== Rps4x (Small ribosomal subunit protein eS4), Rattus norvegicus ==

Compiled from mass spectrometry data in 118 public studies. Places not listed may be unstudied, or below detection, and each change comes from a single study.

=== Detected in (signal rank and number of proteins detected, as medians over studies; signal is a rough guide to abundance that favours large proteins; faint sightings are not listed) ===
submandibular gland; #28 of 4700 (1 study)
thymus; #35 of 3800 (1 study)
INS-1 832/13 cells; #47 of 3200 (1 study)
RCS cells; #58 of 3400 (1 study)
INS-1 cells; #89 of 5000 (1 study)
cultured neuronal cells; #140 of 6300 (1 study)
INS-1E cells; #140 of 6300 (2 studies, 130 to 140)
blood; #86 of 1400 (1 study)
prostate; #160 of 3900 (1 study)
oligodendrocyte precursor cells; #160 of 3400 (1 study)
cardiac fibroblasts; #150 of 2800 (1 study)
lung; #200 of 5100 (3 studies, 180 to 340)
glomerulus; #230 of 6200 (1 study)
astrocytes; #140 of 2200 (2 studies, 120 to 160)
ovary; #150 of 2400 (1 study)
NR8383 cells; #200 of 3700 (2 studies, 140 to 250)
C6 cells; #110 of 1100 (2 studies, 70 to 150)
neurointermediate lobe of pituitary; #300 of 7400 (2 studies, 290 to 310)
liver microtissues; #110 of 880 (1 study)
cardiomyocytes; #220 of 3500 (4 studies, 150 to 440)
atrial cardiomyocytes; #260 of 4400 (1 study)
bone marrow mesenchymal stromal cells; #330 of 7300 (1 study)
kidney tubules; #320 of 5900 (1 study)
spleen; #220 of 2600 (1 study)
biotube graft; #180 of 1600 (1 study)
testis; #250 of 3000 (4 studies, 130 to 380)
liver; #260 of 3300 (13 studies, middle half 200 to 270)
cardiomyocyte-neuron co-culture; #240 of 2500 (1 study)
skeletal muscle; #260 of 2600 (2 studies, 170 to 350)
PC12 cells; #360 of 3600 (3 studies, 240 to 420)
medial prefrontal cortex; #420 of 4500 (1 study)
cortical neurons; #360 of 3300 (2 studies, 200 to 520)
kidney; #400 of 4000 (6 studies, 180 to 500)
periodontal ligament; #160 of 600 (1 study)
left ventricle; #470 of 5400 (1 study)
lateral septum; #400 of 3800 (1 study)
primary hepatocytes; #310 of 2200 (1 study)
trigeminal ganglion; #490 of 4800 (1 study)
right atrium; #540 of 5700 (1 study)
tendon; #110 of 220 (1 study)
heart ventricle; #350 of 2100 (1 study)
heart left ventricle; #440 of 3300 (4 studies, 260 to 590)
left atrium; #590 of 5600 (1 study)
brain; #490 of 3200 (7 studies, 260 to 630)
nucleus accumbens; #680 of 5900 (2 studies, 490 to 870)
colon; #380 of 1800 (1 study)
right ventricle; #510 of 3200 (2 studies, 500 to 520)
hippocampus; #620 of 4400 (9 studies, middle half 550 to 820)
cerebral cortex; #600 of 3900 (1 study)
NR8383 macrophages; #360 of 1300 (1 study)
frontal cortex; #760 of 5800 (2 studies, 300 to 1200)
skin; #290 of 780 (1 study)
muscle; #410 of 1400 (1 study)
heart; #500 of 2100 (14 studies, middle half 440 to 760)
cochlea; #520 of 2000 (1 study)
heart primordium; #1100 of 7200 (1 study)
medial amygdala; #840 of 4500 (1 study)
cerebellum molecular layer; #900 of 5100 (1 study)
neocortex; #720 of 3300 (1 study)
cerebellar white matter; #930 of 4900 (1 study)
primitive heart tube; #1200 of 7100 (1 study)
ependymal cells; #490 of 1100 (1 study)
spinal cord; #1300 of 5500 (4 studies, 470 to 1900)
bronchoalveolar lavage fluid; #590 of 1100 (1 study)
Sertoli cells; #1400 of 4400 (1 study)
spinal dorsal horn; #880 of 1700 (1 study)
plantaris muscle; #730 of 1100 (1 study)

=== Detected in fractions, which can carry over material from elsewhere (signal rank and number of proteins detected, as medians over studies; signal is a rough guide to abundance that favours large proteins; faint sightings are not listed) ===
INS-1E cells, membranes; #94 of 9300 (1 study)
INS-1E cells, nucleus; #96 of 9300 (1 study)
liver, microsomes; #76 of 5400 (1 study)
L6 myoblasts, membranes; #170 of 6200 (1 study)
forebrain, nucleus; #100 of 850 (1 study)
INS-1E cells, cytoplasm; #300 of 6800 (1 study)
spleen, extracellular matrix extract; #98 of 480 (1 study)
spermatids, manchette; #180 of 1700 (1 study)
BxPC-3 cells, extracellular vesicles (Homo sapiens with Rattus norvegicus); #160 of 960 (1 study)
PC12 cells, culture medium; #230 of 1900 (1 study)
brain, synaptic vesicles; #300 of 3200 (1 study)
cultured neuronal cells, culture medium; #320 of 2900 (1 study)
right ventricle, mitochondria; #360 of 2500 (1 study)
cardiomyocytes, membranes and myofilaments; #280 of 1500 (1 study)
frontal cortex, synaptosomes; #660 of 6700 (1 study)
cultured neurons, membranes; #410 of 2300 (1 study)
hippocampus, synaptosomes; #430 of 2100 (1 study)
hippocampus, synaptoneurosomes; #790 of 3800 (1 study)
striatum, membranes; #670 of 2400 (1 study)

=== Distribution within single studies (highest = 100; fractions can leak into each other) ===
liver 100, spleen 66, kidney 50, skeletal muscle 47, down to brain 29
liver 100, kidney 62, testis 60, brain 44
fractions of INS-1E cells: nucleus 100, membranes 49, whole 38, cytoplasm 27

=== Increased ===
hearts of young Sprague-Dawley rats, males and females pooled; doxorubicin vs saline: 1.5x (n=6)

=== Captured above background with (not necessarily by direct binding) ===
pull-downs from primary rat cortical neuron cultures; Lys63-ubiquitin pull-down vs control pull-down: 29x (n=3)

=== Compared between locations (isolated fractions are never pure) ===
Rattus norvegicus; brain vs liver: 2x lower (n=3)
Rattus norvegicus INS-1E cells; cytoplasm vs total lysate: 1.9x lower (n=3)
Rattus norvegicus INS-1E cells; nucleus vs total lysate: 2.5x higher (n=3)
Rattus norvegicus; kidney vs liver: 1.6x lower (n=3)
heart tissue of rats; left atrium vs left ventricle: 1.7x lower (n=3)
Rattus norvegicus; liver vs brain: 3.3x higher (n=8, technical repeats)
Rattus norvegicus; lung vs kidney: 1.7x lower (n=4)
Rattus norvegicus; skeletal muscle vs liver, both fresh frozen: 2.6x lower (n=4)
Rattus norvegicus; testis vs liver, both fresh frozen: 2.1x lower (n=4)